# Bos taurus ACADM Medium-chain specific acyl-CoA dehydrogenase, mitochondrial [Q3SZB4]

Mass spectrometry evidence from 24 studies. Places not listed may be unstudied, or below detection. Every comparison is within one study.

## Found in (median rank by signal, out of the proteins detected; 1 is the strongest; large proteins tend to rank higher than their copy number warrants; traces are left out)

kidney	rank 11 of 5200 (1 study)
liver	rank 39 of 720 (1 study)
rumen wall	rank 82 of 560 (1 study)
sperm	rank 210 of 1700 (3 studies, 140 to 230)
myoblasts	rank 510 of 4800 (1 study)
cumulus cells	rank 440 of 2100 (1 study)
arcuate nucleus	rank 620 of 4300 (1 study)
granulosa cells	rank 680 of 4100 (1 study)
longissimus thoracis muscle	rank 330 of 600 (1 study)
testis	rank 950 of 4400 (1 study)
4-6 cell embryo	rank 600 of 1600 (1 study)
rumen epithelium	rank 870 of 3000 (1 study)
anterior pituitary	rank 1000 of 3800 (1 study)
MDBK cells	rank 980 of 3100 (1 study)
blastocyst	rank 830 of 2200 (2 studies, 830 to 840)
MDBK cells (Bos taurus with Caprine alphaherpesvirus 1)	rank 1000 of 3100 (1 study)
submandibular gland	rank 1100 of 3100 (1 study)
endometrial epithelial cells	rank 790 of 1700 (1 study)
8-12 cell embryo	rank 830 of 1600 (1 study)
embryo	rank 990 of 1700 (1 study)
milk somatic cells	rank 990 of 1500 (1 study)
corpus luteum	rank 1100 of 1700 (1 study)
peripheral blood lymphocytes	rank 1200 of 1900 (1 study)

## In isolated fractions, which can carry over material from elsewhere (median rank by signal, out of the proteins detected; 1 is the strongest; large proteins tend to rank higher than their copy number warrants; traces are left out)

heart, mitochondria	rank 140 of 3500 (1 study)
liver, membranes	rank 270 of 1000 (1 study)

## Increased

estrous cycle day 8-12 vs day 5-7 [corpus luteum of German Fleckvieh dairy cows]: 1.5x (n=8)
blastocyst vs 8-12 cell stage [pools of 4 in vivo-developed embryos from Holstein donor cows]: 4.8x (n=4)